== Proteins of interscapular brown adipose tissue from chow-fed mice (rows 1–245 of 4656) ==

Interscapular brown fat was taken from mice kept on ordinary laboratory chow and analysed whole by isobaric-tag mass spectrometry. Brown adipocytes are packed with mitochondria and burn fatty acids and glucose to generate heat. The tissue also holds blood vessels, connective tissue and resident immune cells.

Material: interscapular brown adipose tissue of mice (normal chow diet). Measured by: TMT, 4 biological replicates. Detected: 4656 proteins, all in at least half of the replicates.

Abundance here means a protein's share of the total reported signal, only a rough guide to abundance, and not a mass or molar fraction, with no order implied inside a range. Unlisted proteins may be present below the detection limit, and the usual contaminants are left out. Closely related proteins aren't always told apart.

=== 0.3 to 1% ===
Acetyl-CoA carboxylase 1 (Acaca) [Q5SWU9]
Alpha-enolase (Eno1) [P17182]
Transketolase (Tkt) [P40142]

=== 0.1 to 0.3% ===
3-ketoacyl-CoA thiolase, mitochondrial (Acaa2) [Q8BWT1]
Acetyl-CoA carboxylase 2 (Acacb) [E9Q4Z2]
Acyl-CoA dehydrogenase family member 10 (Acad10) [Q8K370]
Complex I assembly factor ACAD9, mitochondrial (Acad9) [Q8JZN5]
Long-chain specific acyl-CoA dehydrogenase, mitochondrial (Acadl) [P51174]
Medium-chain specific acyl-CoA dehydrogenase, mitochondrial (Acadm) [P45952]
Short-chain specific acyl-CoA dehydrogenase, mitochondrial (Acads) [Q07417]
Very long-chain specific acyl-CoA dehydrogenase, mitochondrial (Acadvl) [P50544]
Acetyl-CoA acetyltransferase, mitochondrial (Acat1) [Q8QZT1]
ATP-citrate synthase (Acly) [Q91V92]
Medium-chain acyl-CoA ligase ACSF2, mitochondrial (Acsf2) [Q8VCW8]
Long-chain-fatty-acid--CoA ligase 1 (Acsl1) [P41216]
Long-chain-fatty-acid--CoA ligase 5 (Acsl5) [Q8JZR0]
Alpha-actinin-4 (Actn4) [P57780]
Mitochondrial inner membrane m-AAA protease component AFG3L2 (Afg3l2) [Q8JZQ2]
E9Q616_MOUSE Protein Ahnak (Ahnak) [E9Q616]
Adenylate kinase 2, mitochondrial (Ak2) [Q9WTP6]
Albumin (Alb) [P07724]
Cytosolic 10-formyltetrahydrofolate dehydrogenase (Aldh1l1) [Q8R0Y6]
Delta-1-pyrroline-5-carboxylate dehydrogenase, mitochondrial (Aldh4a1) [Q8CHT0]
Methylmalonate-semialdehyde/malonate-semialdehyde dehydrogenase [acylating], mitochondrial (Aldh6a1) [Q9EQ20]
4-trimethylaminobutyraldehyde dehydrogenase (Aldh9a1) [Q9JLJ2]
A6ZI44_MOUSE Fructose-bisphosphate aldolase (Aldoa) [A6ZI44]
Annexin A5 (Anxa5) [P48036]
Annexin A6 (Anxa6) [P14824]
Adipocyte plasma membrane-associated protein (Apmap) [Q9D7N9]
Apolipoprotein A-I (Apoa1) [Q00623]
Sodium/potassium-transporting ATPase subunit alpha-2 (Atp1a2) [Q6PIE5]
ATP synthase F(1) complex subunit alpha, mitochondrial (Atp5f1a) [Q03265]
Methylglutaconyl-CoA hydratase, mitochondrial (Auh) [Q9JLZ3]
Serine hydrolase BPHL (Bphl) [Q8R164]
Complement C3 (C3) [P01027]
Carbonic anhydrase 3 (Ca3) [P16015]
Catalase (Cat) [P24270]
Clathrin heavy chain 1 (Cltc) [Q68FD5]
Citramalyl-CoA lyase, mitochondrial (Clybl) [Q8R4N0]
E9PWQ3_MOUSE Protein Col6a3 (Col6a3) [E9PWQ3]
Cytochrome c oxidase subunit 4 isoform 1, mitochondrial (Cox4i1) [P19783]
Cytochrome c oxidase subunit 5B, mitochondrial (Cox5b) [P19536]
Carnitine O-palmitoyltransferase 1, muscle isoform (Cpt1b) [Q924X2]
Carnitine O-palmitoyltransferase 2, mitochondrial (Cpt2) [P52825]
Carnitine O-acetyltransferase (Crat) [P47934]
Citrate synthase, mitochondrial (Cs) [Q9CZU6]
Cytochrome c, somatic (Cycs) [P62897]
Dihydrolipoyllysine-residue acetyltransferase component of pyruvate dehydrogenase complex, mitochondrial (Dlat) [Q8BMF4]
Dihydrolipoyl dehydrogenase, mitochondrial (Dld) [O08749]
Dihydrolipoyllysine-residue succinyltransferase component of 2-oxoglutarate dehydrogenase complex, mitochondrial (Dlst) [Q9D2G2]
Dihydropyrimidinase-related protein 2 (Dpysl2) [O08553]
Cytoplasmic dynein 1 heavy chain 1 (Dync1h1) [Q9JHU4]
Ethylmalonyl-CoA decarboxylase (Echdc1) [Q9D9V3]
Enoyl-CoA hydratase, mitochondrial (Echs1) [Q8BH95]
Enoyl-CoA delta isomerase 1, mitochondrial (Eci1) [P42125]
Elongation factor 1-alpha 1 (Eef1a1) [P10126]
Elongation factor 2 (Eef2) [P58252]
Eukaryotic translation initiation factor 3 subunit B (Eif3b) [Q8JZQ9]
Electron transfer flavoprotein subunit alpha, mitochondrial (Etfa) [Q99LC5]
Electron transfer flavoprotein subunit beta (Etfb) [Q9DCW4]
Electron transfer flavoprotein-ubiquinone oxidoreductase, mitochondrial (Etfdh) [Q921G7]
Fatty acid-binding protein, adipocyte (Fabp4) [P04117]
Fatty acid synthase (Fasn) [P19096]
Fibrillin-1 (Fbn1) [Q61554]
Filamin-A (Flna) [Q8BTM8]
Filamin-B (Flnb) [Q80X90]
Glyceraldehyde-3-phosphate dehydrogenase (Gapdh) [P16858]
Glutamine amidotransferase-like class 1 domain-containing protein 3, mitochondrial (Gatd3) [Q9D172]
Glutamine synthetase (Glul) [P15105]
Glycerol-3-phosphate dehydrogenase [NAD(+)], cytoplasmic (Gpd1) [P13707]
Glycerol-3-phosphate dehydrogenase, mitochondrial (Gpd2) [Q64521]
Glucose-6-phosphate isomerase (Gpi) [P06745]
GrpE protein homolog 1, mitochondrial (Grpel1) [Q99LP6]
Histone H2B type 1-F/J/L (H2bc7) [P10853]
Trifunctional enzyme subunit alpha, mitochondrial (Hadha) [Q8BMS1]
Trifunctional enzyme subunit beta, mitochondrial (Hadhb) [Q99JY0]
Q91VB8_MOUSE Alpha globin 1 (Hba-a1) [Q91VB8]
Hemoglobin subunit beta-1 (Hbb-b1) [P02088]
Vigilin (Hdlbp) [Q8VDJ3]
3-hydroxyisobutyryl-CoA hydrolase, mitochondrial (Hibch) [Q8QZS1]
Hexokinase-2 (Hk2) [O08528]
High mobility group protein B1 (Hmgb1) [P63158]
Heterogeneous nuclear ribonucleoprotein U (Hnrnpu) [Q8VEK3]
Heat shock protein HSP 90-alpha (Hsp90aa1) [P07901]
Q3U2G2_MOUSE Heat shock 70 kDa protein 4 (Hspa4) [Q3U2G2]
Heat shock cognate 71 kDa protein (Hspa8) [P63017]
Stress-70 protein, mitochondrial (Hspa9) [P38647]
E9PZ16_MOUSE Basement membrane-specific heparan sulfate proteoglycan core protein (Hspg2) [E9PZ16]
Isoleucine--tRNA ligase, mitochondrial (Iars2) [Q8BIJ6]
Isocitrate dehydrogenase [NADP] cytoplasmic (Idh1) [O88844]
Isocitrate dehydrogenase [NAD] subunit alpha, mitochondrial (Idh3a) [Q9D6R2]
Q91VA7_MOUSE Isocitrate dehydrogenase 3 (NAD+) beta (Idh3b) [Q91VA7]
MICOS complex subunit Mic60 (Immt) [Q8CAQ8]
Isovaleryl-CoA dehydrogenase, mitochondrial (Ivd) [Q9JHI5]
F8VQJ3_MOUSE Laminin subunit gamma-1 (Lamc1) [F8VQJ3]
L-lactate dehydrogenase A chain (Ldha) [P06151]
L-lactate dehydrogenase B chain (Ldhb) [P16125]
Hormone-sensitive lipase (Lipe) [P54310]
Leucine-rich PPR motif-containing protein, mitochondrial (Lrpprc) [Q6PB66]
Amine oxidase [flavin-containing] B (Maob) [Q8BW75]
Malate dehydrogenase, cytoplasmic (Mdh1) [P14152]
Malate dehydrogenase, mitochondrial (Mdh2) [P08249]
NADP-dependent malic enzyme (Me1) [P06801]
Moesin (Msn) [P26041]
Murinoglobulin-1 (Mug1) [P28665]
Myosin-11 (Myh11) [O08638]
Myosin-9 (Myh9) [Q8VDD5]
Unconventional myosin-Ic (Myo1c) [Q9WTI7]
Nicotinamide phosphoribosyltransferase (Nampt) [Q99KQ4]
Cytochrome c oxidase subunit NDUFA4 (Ndufa4) [Q62425]
NADH-ubiquinone oxidoreductase 75 kDa subunit, mitochondrial (Ndufs1) [Q91VD9]
NADH dehydrogenase [ubiquinone] iron-sulfur protein 2, mitochondrial (Ndufs2) [Q91WD5]
NADH dehydrogenase [ubiquinone] iron-sulfur protein 3, mitochondrial (Ndufs3) [Q9DCT2]
2-oxoglutarate dehydrogenase complex component E1 (Ogdh) [Q60597]
5-oxoprolinase (Oplah) [Q8K010]
Pyruvate carboxylase, mitochondrial (Pc) [Q05920]
Propionyl-CoA carboxylase alpha chain, mitochondrial (Pcca) [Q91ZA3]
Phosphoenolpyruvate carboxykinase, cytosolic [GTP] (Pck1) [Q9Z2V4]
Pyruvate dehydrogenase E1 component subunit alpha, somatic form, mitochondrial (Pdha1) [P35486]
Protein disulfide-isomerase A3 (Pdia3) [P27773]
ATP-dependent 6-phosphofructokinase, liver type (Pfkl) [P12382]
6-phosphogluconate dehydrogenase, decarboxylating (Pgd) [Q9DCD0]
Phosphoglycerate kinase 1 (Pgk1) [P09411]
Phosphoglucomutase-1 (Pgm1) [Q9D0F9]
Pyruvate kinase PKM (Pkm) [P52480]
Perilipin-1 (Plin1) [Q8CGN5]
Mitochondrial-processing peptidase subunit alpha (Pmpca) [Q9DC61]
Peroxiredoxin-1 (Prdx1) [P35700]
Proteasome activator complex subunit 1 (Psme1) [P97371]
Glycogen phosphorylase, liver form (Pygl) [Q9ET01]
Pregnancy zone protein (Pzp) [Q61838]
Ester hydrolase C11orf54 homolog (Q91V76)
Large ribosomal subunit protein uL18 (Rpl5) [P47962]
Small ribosomal subunit protein uS4 (Rps9) [Q6ZWN5]
Ribosome-binding protein 1 (Rrbp1) [Q99PL5]
Sterol carrier protein 2 (Scp2) [P32020]
Succinate dehydrogenase [ubiquinone] flavoprotein subunit, mitochondrial (Sdha) [Q8K2B3]
Succinate dehydrogenase [ubiquinone] iron-sulfur subunit, mitochondrial (Sdhb) [Q9CQA3]
Alpha-1-antitrypsin 1-1 (Serpina1a) [P07758]
Mitochondrial carnitine/acylcarnitine carrier protein (Slc25a20) [Q9Z2Z6]
ADP/ATP translocase 1 (Slc25a4) [P48962]
Spectrin alpha chain, erythrocytic 1 (Spta1) [P08032]
Spectrin alpha chain, non-erythrocytic 1 (Sptan1) [P16546]
Spectrin beta chain, non-erythrocytic 1 (Sptbn1) [Q62261]
Stress-induced-phosphoprotein 1 (Stip1) [Q60864]
Succinate--CoA ligase [ADP-forming] subunit beta, mitochondrial (Sucla2) [Q9Z2I9]
Succinate--CoA ligase [GDP-forming] subunit beta, mitochondrial (Suclg2) [Q9Z2I8]
Transaldolase (Taldo1) [Q93092]
Serotransferrin (Tf) [Q921I1]
Talin-1 (Tln1) [P26039]
E9PUM4_MOUSE Talin-2 (Tln2) [E9PUM4]
Tensin-1 (Tns1) [E9Q0S6]
Tubulin alpha-1B chain (Tuba1b) [P05213]
Tubulin beta-4B chain (Tubb4b) [P68372]
Elongation factor Tu, mitochondrial (Tufm) [Q8BFR5]
Ubiquitin-like modifier-activating enzyme 1 (Uba1) [Q02053]
UTP--glucose-1-phosphate uridylyltransferase (Ugp2) [Q91ZJ5]
Cytochrome b-c1 complex subunit 1, mitochondrial (Uqcrc1) [Q9CZ13]
Cytochrome b-c1 complex subunit 2, mitochondrial (Uqcrc2) [Q9DB77]
Cytochrome b-c1 complex subunit Rieske, mitochondrial (Uqcrfs1) [Q9CR68]
E9Q6R7_MOUSE Protein Utrn (Utrn) [E9Q6R7]
Vinculin (Vcl) [Q64727]
Intermembrane lipid transfer protein VPS13C (Vps13c) [Q8BX70]
von Willebrand factor A domain-containing protein 8 (Vwa8) [Q8CC88]
Xanthine dehydrogenase/oxidase (Xdh) [Q00519]
14-3-3 protein epsilon (Ywhae) [P62259]
14-3-3 protein gamma (Ywhag) [P61982]

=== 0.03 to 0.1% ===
Acetoacetyl-CoA synthetase (Aacs) [Q9D2R0]
Isobutyryl-CoA dehydrogenase, mitochondrial (Acad8) [Q9D7B6]
Aconitate hydratase, mitochondrial (Aco2) [Q99KI0]
Acetyl-coenzyme A synthetase 2-like, mitochondrial (Acss1) [Q99NB1]
F8VPN4_MOUSE Protein Agl (Agl) [F8VPN4]
S-adenosylhomocysteine hydrolase-like protein 1 (Ahcyl1) [Q80SW1]
Aldehyde dehydrogenase, mitochondrial (Aldh2) [P47738]
Sarcoplasmic/endoplasmic reticulum calcium ATPase 2 (Atp2a2) [O55143]
B-cell receptor-associated protein 31 (Bcap31) [Q61335]
Branched-chain-amino-acid aminotransferase, mitochondrial (Bcat2) [O35855]
Cullin-associated NEDD8-dissociated protein 1 (Cand1) [Q6ZQ38]
Caveolae-associated protein 2 (Cavin2) [Q63918]
T-complex protein 1 subunit epsilon (Cct5) [P80316]
T-complex protein 1 subunit theta (Cct8) [P42932]
Platelet glycoprotein 4 (Cd36) [Q08857]
Carboxylesterase 1D (Ces1d) [Q8VCT4]
Clustered mitochondria protein homolog (Cluh) [Q5SW19]
Collagen alpha-1(I) chain (Col1a1) [P11087]
Cathepsin D (Ctsd) [P18242]
Dehydrogenase/reductase SDR family member 4 (Dhrs4) [Q99LB2]
Delta(3,5)-Delta(2,4)-dienoyl-CoA isomerase, mitochondrial (Ech1) [O35459]
EH domain-containing protein 2 (Ehd2) [Q8BH64]
Eukaryotic translation initiation factor 3 subunit A (Eif3a) [P23116]
Band 4.1-like protein 2 (Epb41l2) [O70318]
Fermitin family homolog 2 (Fermt2) [Q8CIB5]
Fibrinogen alpha chain (Fga) [E9PV24]
Fibrinogen beta chain (Fgb) [Q8K0E8]
Fumarate hydratase, mitochondrial (Fh) [P97807]
Flavin-containing monooxygenase 1 (Fmo1) [P50285]
Stalled ribosome sensor GCN1 (Gcn1) [E9PVA8]
Glycogenin-1 (Gyg1) [Q9R062]
Histone H1.2 (H1-2) [P15864]
Histone H3.3C (H3-5) [P02301]
11-beta-hydroxysteroid dehydrogenase 1 (Hsd11b1) [P50172]
Heat shock protein HSP 90-beta (Hsp90ab1) [P11499]
Endoplasmin (Hsp90b1) [P08113]
Isocitrate dehydrogenase [NADP], mitochondrial (Idh2) [P54071]
Isocitrate dehydrogenase [NAD] subunit gamma 1, mitochondrial (Idh3g) [P70404]
Kinesin-1 heavy chain (Kif5b) [Q61768]
Laminin subunit alpha-2 (Lama2) [Q60675]
Laminin subunit beta-1 (Lamb1) [P02469]
Laminin subunit beta-2 (Lamb2) [Q61292]
Galectin-1 (Lgals1) [P16045]
Lamin-B1 (Lmnb1) [P14733]
Lon protease homolog, mitochondrial (Lonp1) [Q8CGK3]
Methylcrotonoyl-CoA carboxylase beta chain, mitochondrial (Mccc2) [Q3ULD5]
Q8C6B0_MOUSE MCG20149, isoform CRA_a (Mettl7a1) [Q8C6B0]
Methylmalonyl-CoA mutase, mitochondrial (Mmut) [P16332]
Alpha-soluble NSF attachment protein (Napa) [Q9DB05]
Nucleolin (Ncl) [P09405]
NADH dehydrogenase [ubiquinone] 1 alpha subcomplex subunit 12 (Ndufa12) [Q7TMF3]
NADH dehydrogenase [ubiquinone] 1 alpha subcomplex subunit 9, mitochondrial (Ndufa9) [Q9DC69]
NADH dehydrogenase [ubiquinone] iron-sulfur protein 4, mitochondrial (Ndufs4) [Q9CXZ1]
NADH dehydrogenase [ubiquinone] flavoprotein 2, mitochondrial (Ndufv2) [Q9D6J6]
Omega-amidase NIT2 (Nit2) [Q9JHW2]
Dynamin-like GTPase OPA1, mitochondrial (Opa1) [P58281]
Programmed cell death 6-interacting protein (Pdcd6ip) [Q9WU78]
Presequence protease, mitochondrial (Pitrm1) [Q8K411]
Perilipin-4 (Plin4) [O88492]
Periostin (Postn) [Q62009]
Inorganic pyrophosphatase (Ppa1) [Q9D819]
Peroxiredoxin-2 (Prdx2) [Q61171]
D3Z0Y2_MOUSE Peroxiredoxin-6 (Prdx6) [D3Z0Y2]
cAMP-dependent protein kinase type II-beta regulatory subunit (Prkar2b) [P31324]
26S proteasome non-ATPase regulatory subunit 1 (Psmd1) [Q3TXS7]
Prostaglandin E synthase 2 (Ptges2) [Q8BWM0]
E3 SUMO-protein ligase RanBP2 (Ranbp2) [Q9ERU9]
Regulator of microtubule dynamics protein 3 (Rmdn3) [Q3UJU9]
Large ribosomal subunit protein uL23 (Rpl23a) [P62751]
Large ribosomal subunit protein eL24 (Rpl24) [Q8BP67]
Large ribosomal subunit protein uL30 (Rpl7) [P14148]
Dolichyl-diphosphooligosaccharide--protein glycosyltransferase subunit 1 (Rpn1) [Q91YQ5]
Septin-9 (Septin9) [Q80UG5]
Serine protease inhibitor A3K (Serpina3k) [P07759]
Q3UGX2_MOUSE Spectrin beta 1 (Sptb) [Q3UGX2]
Triosephosphate isomerase (Tpi1) [P17751]
Nucleoprotein TPR (Tpr) [F6ZDS4]
Transitional endoplasmic reticulum ATPase (Vcp) [Q01853]

Enzymes of de novo lipogenesis (acetyl-CoA carboxylase 1, ATP-citrate synthase, fatty acid synthase) sit near the top alongside mitochondrial fatty acid oxidation and TCA cycle enzymes, which fits a tissue that both makes and burns fat. Hemoglobin chains, apolipoprotein A-I, complement C3 and pregnancy zone protein come from blood in this well-vascularised tissue, and smooth-muscle myosin likely reflects vessel walls.